**Mesocricetus auratus Threonine synthase-like 1 (Thnsl1)**

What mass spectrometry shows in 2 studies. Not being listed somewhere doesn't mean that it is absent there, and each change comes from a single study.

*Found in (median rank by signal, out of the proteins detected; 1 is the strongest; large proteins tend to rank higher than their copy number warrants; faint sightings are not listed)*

• inferior colliculus  #1400 of 5000 (1 study)
• BHK-21 cells  #4100 of 7000 (1 study)

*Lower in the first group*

• hamster BHK-21 fibroblast cells; 4 °C cold exposure vs 37 °C: 1.5-fold (n=4)